## Helicobacter pylori Triosephosphate isomerase (tpiA)

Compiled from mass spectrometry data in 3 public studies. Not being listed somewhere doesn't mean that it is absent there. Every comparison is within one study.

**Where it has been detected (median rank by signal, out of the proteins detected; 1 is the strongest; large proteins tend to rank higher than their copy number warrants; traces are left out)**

  cultured cells  rank 360 of 1100 (3 studies, 350 to 470)

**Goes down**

  trypsin shaving vs no trypsin, 20 min, unfixed cells, in shaving supernatant of live Helicobacter pylori strain J99 cells: 5.6-fold (n=4)
  trypsin shaving vs no trypsin, 30 min, unfixed cells, in shaving supernatant of live Helicobacter pylori strain J99 cells: 9.8-fold (n=4)